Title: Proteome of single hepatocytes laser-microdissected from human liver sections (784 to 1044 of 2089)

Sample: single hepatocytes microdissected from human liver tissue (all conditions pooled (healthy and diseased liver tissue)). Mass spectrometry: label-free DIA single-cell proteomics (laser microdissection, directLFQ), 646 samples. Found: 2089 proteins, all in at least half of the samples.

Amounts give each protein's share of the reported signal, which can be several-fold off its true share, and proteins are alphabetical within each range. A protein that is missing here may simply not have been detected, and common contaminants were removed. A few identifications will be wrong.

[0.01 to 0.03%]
Alpha-2-macroglobulin (A2M) [P01023]
Kynurenine/alpha-aminoadipate aminotransferase, mitochondrial (AADAT) [Q8N5Z0]
ATP-binding cassette sub-family D member 3 (ABCD3) [P28288]
Palmitoyl-protein thioesterase ABHD10, mitochondrial (ABHD10) [Q9NUJ1]
Acetyl-CoA carboxylase 1 (ACACA) [Q13085]
Complex I assembly factor ACAD9, mitochondrial (ACAD9) [Q9H845]
Acyl-CoA-binding domain-containing protein 5 (ACBD5) [Q5T8D3]
ATP-citrate synthase (ACLY) [P53396]
Medium-chain acyl-CoA ligase ACSF2, mitochondrial (ACSF2) [Q96CM8]
Actin, aortic smooth muscle (ACTA2) [P62736]
Actin-related protein 2 (ACTR2) [P61160]
Adenosine kinase (ADK) [P55263]
Angiotensinogen (AGT) [P01019]
Aminoacyl tRNA synthase complex-interacting multifunctional protein 1 (AIMP1) [Q12904]
Adenylate kinase isoenzyme 1 (AK1) [P00568]
Fructose-bisphosphate aldolase A (ALDOA) [P04075]
Aminopeptidase N (ANPEP) [P15144]
Annexin A7 (ANXA7) [P20073]
Amine oxidase [copper-containing] 3 (AOC3) [Q16853]
AP-1 complex subunit beta-1 (AP1B1) [Q10567]
AP-2 complex subunit alpha-2 (AP2A2) [O94973]
Beta-2-glycoprotein 1 (APOH) [P02749]
Apolipoprotein L2 (APOL2) [Q9BQE5]
ADP-ribosylation factor-like protein 8B (ARL8B) [Q9NVJ2]
Actin-related protein 2/3 complex subunit 5 (ARPC5) [O15511]
Aspartyl/asparaginyl beta-hydroxylase (ASPH) [Q12797]
Bifunctional purine biosynthesis protein ATIC (ATIC) [P31939]
Zinc-alpha-2-glycoprotein (AZGP1) [P25311]
Barrier-to-autointegration factor (BANF1) [O75531]
Carotenoid-cleaving dioxygenase, mitochondrial (BCO2) [Q9BYV7]
Biglycan (BGN) [P21810]
C4b-binding protein alpha chain (C4BPA) [P04003]
Calcyclin-binding protein (CACYBP) [Q9HB71]
Calumenin (CALU) [O43852]
Calpain small subunit 1 (CAPNS1) [P04632]
F-actin-capping protein subunit beta (CAPZB) [P47756]
Calcium-regulated heat-stable protein 1 (CARHSP1) [Q9Y2V2]
CDGSH iron-sulfur domain-containing protein 2 (CISD2) [Q8N5K1]
Chloride intracellular channel protein 1 (CLIC1) [O00299]
Chloride intracellular channel protein 4 (CLIC4) [Q9Y696]
ATP-dependent clpX-like chaperone, mitochondrial (CLPX) [O76031]
N-acylneuraminate cytidylyltransferase (CMAS) [Q8NFW8]
Calponin-3 (CNN3) [Q15417]
Protein canopy homolog 2 (CNPY2) [Q9Y2B0]
Collagen alpha-2(IV) chain (COL4A2) [P08572]
Coatomer subunit gamma-1 (COPG1) [Q9Y678]
Coatomer subunit zeta-1 (COPZ1) [P61923]
Ceruloplasmin (CP) [P00450]
Copine-3 (CPNE3) [O75131]
Cysteine and glycine-rich protein 1 (CSRP1) [P21291]
Cystatin-B (CSTB) [P04080]
Catenin delta-1 (CTNND1) [O60716]
Cathepsin Z (CTSZ) [Q9UBR2]
Src substrate cortactin (CTTN) [Q14247]
ATP-dependent RNA helicase DDX3X (DDX3X) [O00571]
Delta(24)-sterol reductase (DHCR24) [Q15392]
Dehydrogenase/reductase SDR family member 1 (DHRS1) [Q96LJ7]
2-oxoadipate dehydrogenase complex component E1 (DHTKD1) [Q96HY7]
DnaJ homolog subfamily A member 3, mitochondrial (DNAJA3) [Q96EY1]
DnaJ homolog subfamily B member 11 (DNAJB11) [Q9UBS4]
Dynamin-2 (DNM2) [P50570]
Thymidylate kinase (DTYMK) [P23919]
Enoyl-CoA hydratase domain-containing protein 3, mitochondrial (ECHDC3) [Q96DC8]
Etoposide-induced protein 2.4 homolog (EI24) [O14681]
Eukaryotic translation initiation factor 2 subunit 3 (EIF2S3/EIF2S3B) [P41091]
Eukaryotic translation initiation factor 3 subunit C-like protein (EIF3CL/EIF3C) [B5ME19]
Eukaryotic translation initiation factor 3 subunit D (EIF3D) [O15371]
Eukaryotic translation initiation factor 3 subunit F (EIF3F) [O00303]
Eukaryotic translation initiation factor 3 subunit H (EIF3H) [O15372]
Eukaryotic translation initiation factor 3 subunit L (EIF3L) [Q9Y262]
Eukaryotic translation initiation factor 4B (EIF4B) [P23588]
Eukaryotic translation initiation factor 5 (EIF5) [P55010]
Emerin (EMD) [P50402]
Erlin-1 (ERLIN1) [O75477]
ERO1-like protein alpha (ERO1A) [Q96HE7]
Constitutive coactivator of PPAR-gamma-like protein 1 (FAM120A) [Q9NZB2]
FGGY carbohydrate kinase domain-containing protein (FGGY) [Q96C11]
Peptidyl-prolyl cis-trans isomerase FKBP4 (FKBP4) [Q02790]
Filamin-A (FLNA) [P21333]
Far upstream element-binding protein 1 (FUBP1) [Q96AE4]
Fucose mutarotase (FUOM) [A2VDF0]
UDP-glucose 4-epimerase (GALE) [Q14376]
Galactose mutarotase (GALM) [Q96C23]
Glutamate--cysteine ligase regulatory subunit (GCLM) [P48507]
Stalled ribosome sensor GCN1 (GCN1) [Q92616]
Guanine deaminase (GDA) [Q9Y2T3]
ATPase GET3 (GET3) [O43681]
Elongation factor G, mitochondrial (GFM1) [Q96RP9]
Glutamine--fructose-6-phosphate aminotransferase [isomerizing] 1 (GFPT1) [Q06210]
GDP-L-fucose synthase (GFUS) [Q13630]
Vitamin K-dependent gamma-carboxylase (GGCX) [P38435]
Glyoxalase domain-containing protein 4 (GLOD4) [Q9HC38]
Glutaredoxin-1 (GLRX) [P35754]
Glutaredoxin-related protein 5, mitochondrial (GLRX5) [Q86SX6]
GDP-mannose 4,6 dehydratase (GMDS) [O60547]
Mannose-1-phosphate guanylyltransferase regulatory subunit alpha (GMPPA) [Q96IJ6]
Mannose-1-phosphate guanylyltransferase catalytic subunit beta (GMPPB) [Q9Y5P6]
Gephyrin (GPHN) [Q9NQX3]
Gasdermin-D (GSDMD) [P57764]
Gelsolin (GSN) [P06396]
Histone H1.5 (H1-5) [P16401]
2-hydroxyacyl-CoA lyase 1 (HACL1) [Q9UJ83]
Protein deacetylase HDAC6 (HDAC6) [Q9UBN7]
Hydroxymethylglutaryl-CoA synthase, cytoplasmic (HMGCS1) [Q01581]
Heterogeneous nuclear ribonucleoprotein A/B (HNRNPAB) [Q99729]
Basement membrane-specific heparan sulfate proteoglycan core protein (HSPG2) [P98160]
Isoleucine--tRNA ligase, cytoplasmic (IARS1) [P41252]
Isoleucine--tRNA ligase, mitochondrial (IARS2) [Q9NSE4]
Immunoglobulin heavy constant alpha 1 (IGHA1) [P01876]
Interleukin enhancer-binding factor 2 (ILF2) [Q12905]
Integrin beta-1 (ITGB1) [P05556]
Kynurenine 3-monooxygenase (KMO) [O15229]
Importin subunit beta-1 (KPNB1) [Q14974]
L-2-hydroxyglutarate dehydrogenase, mitochondrial (L2HGDH) [Q9H9P8]
Serine beta-lactamase-like protein LACTB, mitochondrial (LACTB) [P83111]
Lysosome-associated membrane glycoprotein 1 (LAMP1) [P11279]
Lysosome-associated membrane glycoprotein 2 (LAMP2) [P13473]
Galectin-7 (LGALS7) [P47929]
Prolow-density lipoprotein receptor-related protein 1 (LRP1) [Q07954]
Leucine-rich repeat-containing protein 47 (LRRC47) [Q8N1G4]
Core histone macro-H2A.1 (MACROH2A1) [O75367]
Dolichyl-diphosphooligosaccharide--protein glycosyltransferase subunit MAGT1 (MAGT1) [Q9H0U3]
Microtubule-associated protein 4 (MAP4) [P27816]
Matrin-3 (MATR3) [P43243]
Melanoma inhibitory activity protein 2 (MIA2) [Q96PC5]
Large ribosomal subunit protein bL12m (MRPL12) [P52815]
Small ribosomal subunit protein mS27 (MRPS27) [Q92552]
Mitochondrial amidoxime reducing component 2 (MTARC2) [Q969Z3]
Mucin-like protein 1 (MUCL1) [Q96DR8]
Myosin-10 (MYH10) [P35580]
Nascent polypeptide-associated complex subunit alpha, muscle-specific form (NACA) [E9PAV3]
Glutamine-dependent NAD(+) synthetase (NADSYN1) [Q6IA69]
Asparagine--tRNA ligase, cytoplasmic (NARS1) [O43776]
NADH dehydrogenase [ubiquinone] 1 alpha subcomplex subunit 10, mitochondrial (NDUFA10) [O95299]
NADH dehydrogenase [ubiquinone] 1 alpha subcomplex subunit 5 (NDUFA5) [Q16718]
NADH dehydrogenase [ubiquinone] 1 beta subcomplex subunit 10 (NDUFB10) [O96000]
NADH dehydrogenase [ubiquinone] 1 beta subcomplex subunit 3 (NDUFB3) [O43676]
NADH dehydrogenase [ubiquinone] flavoprotein 1, mitochondrial (NDUFV1) [P49821]
Protein NipSnap homolog 3A (NIPSNAP3A) [Q9UFN0]
Nucleolar protein 56 (NOP56) [O00567]
Nucleolar protein 58 (NOP58) [Q9Y2X3]
NSFL1 cofactor p47 (NSFL1C) [Q9UNZ2]
Nuclear migration protein nudC (NUDC) [Q9Y266]
ADP-sugar pyrophosphatase (NUDT5) [Q9UKK9]
Nuclear pore complex protein Nup153 (NUP153) [P49790]
2-oxoglutarate dehydrogenase-like, mitochondrial (OGDHL) [Q9ULD0]
Obg-like ATPase 1 (OLA1) [Q9NTK5]
Oxysterol-binding protein 1 (OSBP) [P22059]
Osteoclast-stimulating factor 1 (OSTF1) [Q92882]
Ubiquitin thioesterase OTUB1 (OTUB1) [Q96FW1]
Polyadenylate-binding protein 4 (PABPC4) [Q13310]
Polyadenylate-binding protein 2 (PABPN1) [Q86U42]
Platelet-activating factor acetylhydrolase IB subunit beta (PAFAH1B1) [P43034]
Bifunctional 3'-phosphoadenosine 5'-phosphosulfate synthase 2 (PAPSS2) [O95340]
Pterin-4-alpha-carbinolamine dehydratase (PCBD1) [P61457]
Protein-L-isoaspartate(D-aspartate) O-methyltransferase (PCMT1) [P22061]
28 kDa heat- and acid-stable phosphoprotein (PDAP1) [Q13442]
Programmed cell death 6-interacting protein (PDCD6IP) [Q8WUM4]
Pyruvate dehydrogenase E1 component subunit beta, mitochondrial (PDHB) [P11177]
Protein disulfide-isomerase A5 (PDIA5) [Q14554]
PDZ and LIM domain protein 1 (PDLIM1) [O00151]
PDZ and LIM domain protein 5 (PDLIM5) [Q96HC4]
Pyridoxal kinase (PDXK) [O00764]
Chronophin (PDXP) [Q96GD0]
Serine/threonine-protein phosphatase PGAM5, mitochondrial (PGAM5) [Q96HS1]
Phosphorylase b kinase gamma catalytic chain, liver/testis isoform (PHKG2) [P15735]
Plasminogen (PLG) [P00747]
Mitochondrial-processing peptidase subunit alpha (PMPCA) [Q10713]
Mitochondrial-processing peptidase subunit beta (PMPCB) [O75439]
Guanine nucleotide-exchange factor SEC12 (PREB) [Q9HCU5]
Salivary acidic proline-rich phosphoprotein 1/2 (PRH1) [P02810]
DNA-dependent protein kinase catalytic subunit (PRKDC) [P78527]
Phosphoserine aminotransferase (PSAT1) [Q9Y617]
Proteasome subunit alpha type-3 (PSMA3) [P25788]
26S proteasome regulatory subunit 6A (PSMC3) [P17980]
26S proteasome regulatory subunit 6B (PSMC4) [P43686]
26S proteasome regulatory subunit 8 (PSMC5) [P62195]
26S proteasome non-ATPase regulatory subunit 2 (PSMD2) [Q13200]
26S proteasome non-ATPase regulatory subunit 3 (PSMD3) [O43242]
26S proteasome non-ATPase regulatory subunit 4 (PSMD4) [P55036]
26S proteasome non-ATPase regulatory subunit 5 (PSMD5) [Q16401]
26S proteasome non-ATPase regulatory subunit 7 (PSMD7) [P51665]
Glycogen phosphorylase, brain form (PYGB) [P11216]
Ras-related protein Rab-18 (RAB18) [Q9NP72]
Ras-related protein Rab-2A (RAB2A) [P61019]
Ras-related protein Rab-5C (RAB5C) [P51148]
RNA-binding protein Raly (RALY) [Q9UKM9]
RNA-binding protein 14 (RBM14) [Q96PK6]
All-trans-retinol 13,14-reductase (RETSAT) [Q6NUM9]
Regulator of microtubule dynamics protein 3 (RMDN3) [Q96TC7]
Large ribosomal subunit protein eL31 (RPL31) [P62899]
Small ribosomal subunit protein uS17 (RPS11) [P62280]
Ribosomal L1 domain-containing protein 1 (RSL1D1) [O76021]
RNA-splicing ligase RtcB homolog (RTCB) [Q9Y3I0]
RuvB-like 1 (RUVBL1) [Q9Y265]
Protein S100-A8 (S100A8) [P05109]
Phosphatidylinositol-3-phosphatase SAC1 (SACM1L) [Q9NTJ5]
Serine--tRNA ligase, cytoplasmic (SARS1) [P49591]
Ribosome maturation protein SBDS (SBDS) [Q9Y3A5]
Scavenger receptor class B member 1 (SCARB1) [Q8WTV0]
Protein transport protein Sec24C (SEC24C) [P53992]
Protein transport protein Sec24D (SEC24D) [O94855]
Protein transport protein Sec31A (SEC31A) [O94979]
Protein adenylyltransferase SelO, mitochondrial (SELENOO) [Q9BVL4]
Septin-2 (SEPTIN2) [Q15019]
Septin-9 (SEPTIN9) [Q9UHD8]
SERPINE1 mRNA-binding protein 1 (SERBP1) [Q8NC51]
Plasma protease C1 inhibitor (SERPING1) [P05155]
Splicing factor 3B subunit 3 (SF3B3) [Q15393]
Sideroflexin-5 (SFXN5) [Q8TD22]
Mitochondrial 2-oxoglutarate/malate carrier protein (SLC25A11) [Q02978]
Mitochondrial glutamate carrier 1 (SLC25A22) [Q9H936]
Long-chain fatty acid transport protein 4 (SLC27A4) [Q6P1M0]
SWI/SNF complex subunit SMARCC2 (SMARCC2) [Q8TAQ2]
U5 small nuclear ribonucleoprotein 200 kDa helicase (SNRNP200) [O75643]
U2 small nuclear ribonucleoprotein A' (SNRPA1) [P09661]
Beta-1-syntrophin (SNTB1) [Q13884]
Sorbin and SH3 domain-containing protein 2 (SORBS2) [O94875]
Sepiapterin reductase (SPR) [P35270]
Spectrin beta chain, non-erythrocytic 2 (SPTBN2) [O15020]
Sorcin (SRI) [P30626]
Signal recognition particle 14 kDa protein (SRP14) [P37108]
Signal recognition particle receptor subunit alpha (SRPRA) [P08240]
Signal recognition particle receptor subunit beta (SRPRB) [Q9Y5M8]
Succinate--CoA ligase [ADP-forming] subunit beta, mitochondrial (SUCLA2) [Q9P2R7]
Protein SGT1 homolog (SUGT1) [Q9Y2Z0]
Heterogeneous nuclear ribonucleoprotein Q (SYNCRIP) [O60506]
Synaptophysin-like protein 1 (SYPL1) [Q16563]
Transgelin-2 (TAGLN2) [P37802]
Transaldolase (TALDO1) [P37837]
Threonine--tRNA ligase 1, cytoplasmic (TARS1) [P26639]
Tubulin-specific chaperone A (TBCA) [O75347]
Very-long-chain enoyl-CoA reductase (TECR) [Q9NZ01]
Protein THEM6 (THEM6) [Q8WUY1]
Threonine synthase-like 1 (THNSL1) [Q8IYQ7]
Mitochondrial import inner membrane translocase subunit Tim9 (TIMM9) [Q9Y5J7]
Delta(14)-sterol reductase TM7SF2 (TM7SF2) [O76062]
Transmembrane emp24 domain-containing protein 4 (TMED4) [Q7Z7H5]
Thioredoxin-related transmembrane protein 1 (TMX1) [Q9H3N1]
182 kDa tankyrase-1-binding protein (TNKS1BP1) [Q9C0C2]
Thiopurine S-methyltransferase (TPMT) [P51580]
Tripeptidyl-peptidase 2 (TPP2) [P29144]
E3 ubiquitin/ISG15 ligase TRIM25 (TRIM25) [Q14258]
Transcription intermediary factor 1-beta (TRIM28) [Q13263]
Thiosulfate:glutathione sulfurtransferase (TSTD1) [Q8NFU3]
Thioredoxin domain-containing protein 17 (TXNDC17) [Q9BRA2]
Thymidine phosphorylase (TYMP) [P19971]
Splicing factor U2AF 65 kDa subunit (U2AF2) [P26368]
NEDD8-conjugating enzyme Ubc12 (UBE2M) [P61081]
Ubiquitin-conjugating enzyme E2 variant 2 (UBE2V2) [Q15819]
E3 UFM1-protein ligase 1 (UFL1) [O94874]
UDP-glucuronosyltransferase 1A4 (UGT1A4) [P22310]
UDP-glucuronosyltransferase 2B17 (UGT2B17) [O75795]
Cytochrome b-c1 complex subunit 8 (UQCRQ) [O14949]
Ubiquitin carboxyl-terminal hydrolase 5 (USP5) [P45974]
Vinculin (VCL) [P18206]
Villin-1 (VIL1) [P09327]
Vacuolar protein sorting-associated protein 26A (VPS26A) [O75436]
von Willebrand factor A domain-containing protein 8 (VWA8) [A3KMH1]
Xylulose kinase (XYLB) [O75191]
14-3-3 protein theta (YWHAQ) [P27348]